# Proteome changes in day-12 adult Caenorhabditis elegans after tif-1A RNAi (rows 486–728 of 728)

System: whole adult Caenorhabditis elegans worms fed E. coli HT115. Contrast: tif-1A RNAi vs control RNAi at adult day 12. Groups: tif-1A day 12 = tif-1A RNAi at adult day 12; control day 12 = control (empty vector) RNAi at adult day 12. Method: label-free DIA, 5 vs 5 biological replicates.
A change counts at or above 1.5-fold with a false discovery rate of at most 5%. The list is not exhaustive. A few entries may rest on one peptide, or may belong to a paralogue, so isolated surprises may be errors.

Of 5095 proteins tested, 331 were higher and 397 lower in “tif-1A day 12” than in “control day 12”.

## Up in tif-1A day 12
nubp-1 (Cytosolic Fe-S cluster assembly factor NUBP1 homolog): 1.6x, 5/5 agree; immp-1 (Inner Mitochondrial Membrane Protease): 1.6x, 5/5 agree; aprt-1 (Adenine phosphoribosyltransferase): 1.6x, 5/5 agree; ugt-31 (UDP-GlucuronosylTransferase): 1.6x, 5/5 agree; fitm-2 (Acyl-coenzyme A diphosphatase FITM2): 1.6x, 5/5 agree; ran-4 (Probable nuclear transport factor 2): 1.6x, 5/5 agree; C44E12.1 (Peptidase M20 dimerisation domain-containing protein): 1.6x, 5/5 agree; poml-3 (PON (Paraoxonase) and MEC-6 Like): 1.6x, 5/5 agree; did-2 (Doa4-Independent Degradation, homologous to yeast Did2): 1.6x, 5/5 agree; map-1 (Methionine aminopeptidase 1): 1.6x, 5/5 agree; CELE_F47G9.1 (GOLD domain-containing protein): 1.6x, 5/5 agree; asp-6 (Aspartic protease 6): 1.6x, 5/5 agree; ugt-47 (Putative UDP-glucuronosyltransferase ugt-47): 1.6x, 5/5 agree; ZK550.6 (Probable phytanoyl-CoA dioxygenase): 1.6x, 5/5 agree; cgp-1 (GTP-binding protein cgp-1): 1.6x, 5/5 agree; CELE_K03D3.2 (TransThyretin-Related family domain): 1.6x, 5/5 agree; dnj-20 (DnaJ homolog dnj-20): 1.6x, 5/5 agree; pcbd-1 (Putative pterin-4-alpha-carbinolamine dehydratase): 1.6x, 5/5 agree; ugt-13 (UDP-GlucuronosylTransferase): 1.6x, 4/5 agree; immp-2 (Inner Mitochondrial Membrane Protease): 1.6x, 5/5 agree; let-2 (Collagen alpha-2(IV) chain): 1.6x, 5/5 agree; C24G6.8 (Probable peptidyl-tRNA hydrolase 2): 1.6x, 5/5 agree; snf-3 (Sodium- and chloride-dependent betaine transporter): 1.6x, 5/5 agree; R09H10.3 (Probable 5-hydroxyisourate hydrolase R09H10.3): 1.6x, 5/5 agree; cpr-4 (Cathepsin B-like cysteine proteinase 4): 1.6x, 5/5 agree; klp-12 (Kinesin-like protein klp-12): 1.6x, 5/5 agree; cua-1 (CU (Copper) ATPase): 1.6x, 5/5 agree; CELE_M7.8 (aralkylamine N-acetyltransferase): 1.6x, 5/5 agree.
tct-1 (Translationally-controlled tumor protein homolog): 1.6x, 5/5 agree; CELE_T04C12.11 (LITAF domain-containing protein): 1.6x, 5/5 agree; hmg-5 (HMG box-containing protein 5): 1.6x, 5/5 agree; hsp-17 (Heat Shock Protein): 1.6x, 5/5 agree; CELE_K06G5.1 (VWFA domain-containing protein): 1.6x, 5/5 agree; rad-23 (UV excision repair protein RAD23): 1.6x, 5/5 agree; CELE_K07A12.4 (Tr-type G domain-containing protein): 1.6x, 5/5 agree; CELE_K03E5.2 (CaLponIn-liKe proteins): 1.5x, 5/5 agree; prp-38 (Yeast PRP (Splicing factor) related): 1.5x, 5/5 agree; phip-1 (Protein HIstidine Phosphatase): 1.5x, 5/5 agree; CELE_Y48G10A.2 (RING-type E3 ubiquitin transferase): 1.5x, 5/5 agree; C49C3.9 (CUB_2 domain-containing protein): 1.5x, 5/5 agree; npp-9 (Nuclear Pore complex Protein): 1.5x, 5/5 agree; CELE_T22B11.4 (Protein kinase domain-containing protein): 1.5x, 5/5 agree; clec-1 (C-type LECtin): 1.5x, 5/5 agree; wsp-1 (WASP (Actin cytoskeleton modulator) homolog): 1.5x, 5/5 agree; lcmt-1 (Leucine carboxyl methyltransferase 1): 1.5x, 5/5 agree; CELE_R09B3.3 (RRM domain-containing protein): 1.5x, 5/5 agree; mrps-24 (Small ribosomal subunit protein uS3m): 1.5x, 5/5 agree; C51E3.9 (Methyltransf_11 domain-containing protein): 1.5x, 5/5 agree; CELE_T28D6.7 (START domain-containing protein 10): 1.5x, 5/5 agree; CELE_E04F6.4 (PLD phosphodiesterase domain-containing protein): 1.5x, 5/5 agree; CELE_K07A1.17 (Uncharacterized protein): 1.5x, 5/5 agree; ttr-5 (Transthyretin-like protein 5): 1.5x, 5/5 agree; atic-1 (5-Aminoimidazole-4-carboxamide ribonucleotide formylTransferase/IMP Cyclohydrolase homolog): 1.5x, 5/5 agree; cyp-25a3 (CYtochrome P450 family): 1.5x, 5/5 agree; CELE_M106.8 (MARVEL domain-containing protein): 1.5x, 5/5 agree; hlh-30 (Helix-loop-helix protein 30): 1.5x, 5/5 agree.
rho-1 (Ras-like GTP-binding protein rhoA): 1.5x, 5/5 agree; F45G2.10 (MIP18 family protein F45G2.10): 1.5x, 5/5 agree; spp-14 (SaPosin-like Protein family): 1.5x, 5/5 agree; glh-1 (ATP-dependent RNA helicase glh-1): 1.5x, 5/5 agree; ZK795.3 (Brix domain-containing protein ZK795.3): 1.5x, 5/5 agree; sbds-1 (Ribosome maturation protein SBDS): 1.5x, 5/5 agree; vha-2 (V-type proton ATPase 16 kDa proteolipid subunit 2/3): 1.5x, 5/5 agree; CELE_ZK858.7 (tRNA (adenine(58)-N(1))-methyltransferase non-catalytic subunit TRM6): 1.5x, 5/5 agree; hpo-40 (Hypersensitive to pore-forming toxin protein 40): 1.5x, 5/5 agree; sip-1 (Stress-induced protein 1): 1.5x, 5/5 agree; nex-2 (Annexin): 1.5x, 5/5 agree; CELE_R13A5.9 (Major facilitator superfamily associated domain-containing protein): 1.5x, 4/4 agree; cysl-3 (Cysteine synthase 3): 1.5x, 5/5 agree; tbb-6 (TuBulin, Beta): 1.5x, 5/5 agree; C26G2.2 (Uncharacterized protein): 1.5x, 5/5 agree.

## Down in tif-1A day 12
CELE_F09F7.4 (3-hydroxyisobutyryl-CoA hydrolase, mitochondrial): 1.8x, 5/5 agree; try-1 (TRYpsin-like protease): 1.8x, 5/5 agree; hil-1 (Histone H1.X): 1.7x, 4/4 agree; rrp-1 (Ribosomal RNA processing protein 1 homolog): 1.7x, 5/5 agree; CELE_Y16B4A.2 (Carboxypeptidase): 1.7x, 5/5 agree; CELE_F11A10.7 (RRM domain-containing protein): 1.7x, 5/5 agree; rmd-1 (Regulator of microtubule dynamics protein 1): 1.7x, 5/5 agree; rpl-17 (Large ribosomal subunit protein uL22): 1.7x, 5/5 agree; capg-1 (Condensin complex subunit capg-1): 1.7x, 5/5 agree; rpl-12 (Large ribosomal subunit protein uL11): 1.7x, 5/5 agree; far-3 (Fatty Acid/Retinol binding protein): 1.7x, 4/5 agree; igcm-3 (ImmunoGlobulin-like Cell adhesion Molecule family): 1.7x, 5/5 agree; rps-7 (Small ribosomal subunit protein eS7): 1.7x, 5/5 agree; T20B12.3 (Uncharacterized protein T20B12.3): 1.7x, 5/5 agree; cpna-3 (CoPiNe domain protein, Atypical): 1.7x, 5/5 agree; rfc-1 (RFC (DNA replication factor) family): 1.7x, 5/5 agree; C01B4.6 (Aldose 1-epimerase): 1.7x, 5/5 agree; oma-2 (CCCH-type zinc finger protein oma-2): 1.7x, 5/5 agree; rpl-27 (Large ribosomal subunit protein eL27): 1.7x, 5/5 agree; rpl-7 (Large ribosomal subunit protein uL30): 1.7x, 5/5 agree; C15B12.8 (sarcosine oxidasee (formaldehyde-forming)): 1.7x, 5/5 agree; emb-5 (Suppressor of Ty 6 homolog): 1.7x, 5/5 agree; hadb-1 (Probable 3-ketoacyl-CoA thiolase): 1.7x, 5/5 agree; parp-1 (Poly [ADP-ribose] polymerase 1): 1.7x, 5/5 agree; rbm-28 (RNA Binding Motif protein homolog): 1.7x, 5/5 agree; CELE_T12A2.1 (Uncharacterized protein): 1.7x, 5/5 agree; clu-1 (Clustered mitochondria protein homolog): 1.7x, 5/5 agree; C17H12.8 (CUB-like domain-containing protein): 1.7x, 5/5 agree; rps-27A (Ubiquitin-like protein 1-ribosomal protein eS31 fusion protein): 1.7x, 5/5 agree.
lec-6 (Galectin): 1.7x, 5/5 agree; ctsa-3.1 (Serine carboxypeptidase ctsa-3.1): 1.7x, 5/5 agree; cdr-6 (CaDmium Responsive): 1.7x, 5/5 agree; CELE_F57C2.5 (Strictosidine synthase conserved region domain-containing protein): 1.7x, 5/5 agree; CELE_F10E7.5 (Ribosome assembly factor mrt4): 1.7x, 5/5 agree; mcm-7 (DNA helicase): 1.7x, 5/5 agree; rpl-6 (Large ribosomal subunit protein eL6): 1.7x, 5/5 agree; rpl-3 (Large ribosomal subunit protein uL3): 1.7x, 5/5 agree; lin-13 (Zinc finger protein lin-13): 1.7x, 5/5 agree; puf-5 (Pumilio domain-containing protein 5): 1.7x, 5/5 agree; CELE_H06I04.3 (Putative rRNA methyltransferase): 1.7x, 5/5 agree; CELE_F58F9.3 (Restriction endonuclease): 1.7x, 5/5 agree; hira-1 (Protein HIRA): 1.7x, 5/5 agree; gei-4 (GEX Interacting protein): 1.7x, 5/5 agree; hex-2 (HEXosaminidase): 1.7x, 5/5 agree; CELE_T19B10.2 (DUF19 domain-containing protein): 1.7x, 5/5 agree; rps-3A (Small ribosomal subunit protein eS1): 1.7x, 5/5 agree; rps-22 (Ribosomal Protein, Small subunit): 1.7x, 5/5 agree; his-24 (Histone 24): 1.7x, 5/5 agree; rps-2 (Small ribosomal subunit protein uS5): 1.7x, 5/5 agree; CELE_F11E6.7 (CID domain-containing protein): 1.7x, 5/5 agree; CELE_Y53F4B.18 (Amidase domain-containing protein): 1.7x, 5/5 agree; sqv-1 (SQuashed Vulva): 1.7x, 5/5 agree; mcm-3 (DNA helicase): 1.7x, 5/5 agree; col-73 (COLlagen): 1.7x, 4/4 agree; rps-6 (Small ribosomal subunit protein eS6): 1.7x, 5/5 agree; rps-17 (Small ribosomal subunit protein eS17): 1.7x, 5/5 agree; rpl-23A.2 (Large ribosomal subunit protein uL23B): 1.7x, 5/5 agree; F09B12.3 (Putative phospholipase B-like 2): 1.7x, 5/5 agree.
hpo-6 (CUB_2 domain-containing protein): 1.7x, 5/5 agree; ctb-1 (Cytochrome b): 1.7x, 5/5 agree; gale-1 (UDP-glucose 4-epimerase): 1.7x, 5/5 agree; cpi-1 (Cystatin cpi-1): 1.7x, 5/5 agree; ZK512.2 (Probable ATP-dependent RNA helicase DDX55 homolog): 1.7x, 5/5 agree; C25A11.2 (BTB domain-containing protein): 1.6x, 5/5 agree; rpl-15 (Large ribosomal subunit protein eL15): 1.6x, 5/5 agree; tdc-1 (Tyrosine decarboxylase): 1.6x, 5/5 agree; klp-19 (Kinesin-like protein klp-19): 1.6x, 5/5 agree; klp-16 (Kinesin-like protein): 1.6x, 4/4 agree; acdh-10 (Probable medium-chain specific acyl-CoA dehydrogenase 10, mitochondrial): 1.6x, 5/5 agree; rfc-4 (Replication factor C subunit 4): 1.6x, 5/5 agree; mtm-1 (Phosphatidylinositol-3,5-bisphosphate 3-phosphatase mtm-1): 1.6x, 5/5 agree; cpg-2 (Chondroitin proteoglycan-2): 1.6x, 5/5 agree; cpg-4 (Chondroitin proteoglycan 4): 1.6x, 5/5 agree; hsp-110 (Heat shock protein 110): 1.6x, 5/5 agree; C51E3.6 (Solute carrier family 23 member 2): 1.6x, 4/4 agree; aps-3 (AdaPtin, Small chain (Clathrin associated complex)): 1.6x, 5/5 agree; CELE_T28D6.3 (Cystatin domain-containing protein): 1.6x, 5/5 agree; nasp-1 (Protein NASP homolog 1): 1.6x, 5/5 agree; btb-14 (BTB/POZ domain-containing protein Y57A10B.3): 1.6x, 5/5 agree; dut-1 (DeoxyUTPase): 1.6x, 5/5 agree; CELE_F10E9.11 (rRNA-processing protein FYV7): 1.6x, 4/4 agree; CELE_W01A11.1 (Epoxide hydrolase): 1.6x, 5/5 agree; B0511.6 (ATP-dependent RNA helicase): 1.6x, 5/5 agree; znf-706 (Nx): 1.6x, 5/5 agree; CELE_F22B8.7 (MOSC domain-containing protein): 1.6x, 5/5 agree; osm-11 (Notch ligand osm-11): 1.6x, 5/5 agree; Y45F10C.2/C08F11.12 (UPF0375 protein Y45F10C.2): 1.6x, 5/5 agree.
cogc-5 (Conserved Oligomeric Golgi (COG) Component): 1.6x, 5/5 agree; rpl-18A (Large ribosomal subunit protein eL20): 1.6x, 5/5 agree; pgp-2 (P-GlycoProtein related): 1.6x, 5/5 agree; CELE_Y94H6A.5 (RNA helicase): 1.6x, 5/5 agree; rpl-5 (Large ribosomal subunit protein uL18): 1.6x, 5/5 agree; rpl-30 (Ribosomal Protein, Large subunit): 1.6x, 5/5 agree; CELE_Y46D2A.2 (CUB_2 domain-containing protein): 1.6x, 5/5 agree; ndc-80 (Kinetochore protein ndc-80): 1.6x, 5/5 agree; fipr-21 (FIP (Fungus-Induced Protein) Related): 1.6x, 5/5 agree; spc-1 (SPeCtrin): 1.6x, 5/5 agree; math-3 (MATH (Meprin-associated Traf homology) domain containing): 1.6x, 5/5 agree; ivd-1 (IsoValeryl-CoA Dehydrogenase): 1.6x, 5/5 agree; vig-1 (VIG (Drosophila Vasa Intronic Gene) ortholog): 1.6x, 5/5 agree; men-1 (Malic enzyme): 1.6x, 5/5 agree; rpl-10a (Large ribosomal subunit protein uL1): 1.6x, 5/5 agree; C27F2.4 (Methyltransferase BUD23): 1.6x, 5/5 agree; clh-6 (Chloride channel protein): 1.6x, 5/5 agree; rps-13 (Small ribosomal subunit protein uS15): 1.6x, 5/5 agree; mcm-2 (DNA helicase): 1.6x, 5/5 agree; idha-1 (Probable isocitrate dehydrogenase [NAD] subunit alpha, mitochondrial): 1.6x, 5/5 agree; tsp-2 (TetraSPanin family): 1.6x, 4/4 agree; lec-9 (Galectin): 1.6x, 5/5 agree; CELE_F15B10.3 (BTB domain-containing protein): 1.6x, 5/5 agree; cnc-8 (CaeNaCin (Caenorhabditis bacteriocin)): 1.6x, 5/5 agree; CELE_F31E8.4 (Copper transport protein): 1.6x, 3/3 agree; rpl-14 (Ribosomal Protein, Large subunit): 1.6x, 5/5 agree; dpy-31 (Zinc metalloproteinase dpy-31): 1.6x, 5/5 agree; CELE_ZK813.1 (FIP (Fungus-Induced Protein) Related): 1.6x, 5/5 agree; CELE_T07C4.3 (ANK_REP_REGION domain-containing protein): 1.6x, 5/5 agree.
rpl-35 (Large ribosomal subunit protein uL29): 1.6x, 5/5 agree; tomm-7 (Mitochondrial import receptor subunit TOM7 homolog): 1.6x, 5/5 agree; rrsr-1 (Ribosome biogenesis regulatory protein homolog): 1.6x, 5/5 agree; fkb-2 (Peptidyl-prolyl cis-trans isomerase): 1.6x, 5/5 agree; knl-3 (Kinetochore NuLl): 1.6x, 5/5 agree; gcsh-1 (Glycine Cleavage System H protein): 1.6x, 5/5 agree; perm-1 (PERMeable eggshell): 1.6x, 5/5 agree; rps-23 (Small ribosomal subunit protein uS12): 1.6x, 5/5 agree; C18B2.5 (G domain-containing protein): 1.6x, 5/5 agree; CELE_Y53F4B.9 (AAA+ ATPase domain-containing protein): 1.6x, 3/3 agree; ptc-1 (Protein patched homolog 1): 1.5x, 5/5 agree; dhs-25 (DeHydrogenases, Short chain): 1.5x, 5/5 agree; rps-26 (Small ribosomal subunit protein eS26): 1.5x, 5/5 agree; CELE_E02H4.6 (non-specific serine/threonine protein kinase): 1.5x, 5/5 agree; hpo-12 (Mitochondrial thiamine pyrophosphate carrier): 1.5x, 5/5 agree; CELE_M02H5.8 (30S ribosomal protein S15): 1.5x, 5/5 agree; CELE_T16G1.7 (CHK kinase-like domain-containing protein): 1.5x, 5/5 agree; B0205.13 (NADH dehydrogenase [ubiquinone] 1 alpha subcomplex subunit 1): 1.5x, 5/5 agree; mex-5 (Zinc finger protein mex-5): 1.5x, 5/5 agree; fbxl-3 (Putative RNA-binding protein EEED8.10): 1.5x, 5/5 agree; chd-7 (Chromodomain and Helicase Domain protein): 1.5x, 5/5 agree; ril-1 (RNAi-Induced Longevity): 1.5x, 5/5 agree; T19H12.2 (Acidic leucine-rich nuclear phosphoprotein 32-related protein 2): 1.5x, 5/5 agree; alh-13 (Probable delta-1-pyrroline-5-carboxylate synthase): 1.5x, 5/5 agree; CELE_F17C11.10 (WDHD1/CFT4 second beta-propeller domain-containing protein): 1.5x, 5/5 agree; CELE_F54D5.12 (D-2-hydroxyglutarate dehydrogenase, mitochondrial): 1.5x, 5/5 agree; lys-4 (LYSozyme): 1.5x, 5/5 agree; mcm-6 (DNA replication licensing factor mcm-6): 1.5x, 5/5 agree; rps-11 (Ribosomal Protein, Small subunit): 1.5x, 5/5 agree.
elo-2 (Long chain fatty acid elongase 2): 1.5x, 5/5 agree; CELE_F39C12.1 (GATOR2 complex protein MIO zinc-ribbon like domain-containing protein): 1.5x, 5/5 agree; pri-1 (DNA primase small subunit): 1.5x, 5/5 agree; elc-1 (ELongin C): 1.5x, 5/5 agree; tads-1 (Temporal Asymmetry between Division of Sister cells): 1.5x, 4/4 agree; orc-1 (ORC (Origin Recognition Complex) subunit): 1.5x, 5/5 agree; B0272.3 (Probable 3-hydroxyacyl-CoA dehydrogenase B0272.3): 1.5x, 5/5 agree; nasp-2 (NASP (Human Nuclear Autoantigenic Sperm Protein) homolog): 1.5x, 5/5 agree; clh-5 (Chloride channel protein): 1.5x, 5/5 agree; nduf-2.2 (NADH Ubiquinone oxidoreductase Fe-S protein): 1.5x, 5/5 agree; fust-1 (FUS/TLS RNA binding protein homolog): 1.5x, 4/4 agree; mcm-5 (DNA replication licensing factor mcm-5): 1.5x, 5/5 agree; comt-5 (Catechol-O-MethylTransferase family): 1.5x, 5/5 agree; hcp-1 (HoloCentric chromosome binding Protein): 1.5x, 5/5 agree; pmp-5 (Peroxisomal Membrane Protein related): 1.5x, 5/5 agree; swsn-9 (SWI/SNF nucleosome remodeling complex component): 1.5x, 5/5 agree; rskn-1 (Putative ribosomal protein S6 kinase alpha-1): 1.5x, 5/5 agree; CELE_Y48G10A.4 (INTegrator complex Subunit homolog): 1.5x, 5/5 agree; CELE_F28B3.10 (Chloride channel protein CLC-d): 1.5x, 5/5 agree; CELE_Y22D7AL.10 (10 kDa heat shock protein, mitochondrial): 1.5x, 5/5 agree; skr-7 (Skp1-related protein): 1.5x, 5/5 agree; C01B10.10 (Carboxylesterase type B domain-containing protein): 1.5x, 5/5 agree; evl-14 (Cnd1 domain-containing protein): 1.5x, 5/5 agree; C42D4.1 (SXP/RAL-2 family protein Ani s 5-like cation-binding domain-containing protein): 1.5x, 5/5 agree; decr-1.1 (Uncharacterized oxidoreductase F53C11.3): 1.5x, 5/5 agree; C36A4.4 (Probable UDP-N-acetylglucosamine pyrophosphorylase): 1.5x, 5/5 agree; gst-6 (Probable glutathione S-transferase 6): 1.5x, 5/5 agree.